# Protein kinase (ABC1) in Candida albicans [A0A1D8PCI9]

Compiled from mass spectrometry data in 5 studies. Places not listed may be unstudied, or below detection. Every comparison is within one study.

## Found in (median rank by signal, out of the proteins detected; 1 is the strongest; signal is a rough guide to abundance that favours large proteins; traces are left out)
* cultured cells: rank 1700 of 3600 (3 studies, 900 to 2300)
* bone marrow-derived macrophages (Mus musculus with Candida albicans): rank 5600 of 9300 (1 study)

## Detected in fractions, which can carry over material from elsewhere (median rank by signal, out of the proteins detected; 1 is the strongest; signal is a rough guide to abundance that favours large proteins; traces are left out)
* cultured cells, mitochondria: rank 290 of 2000 (1 study)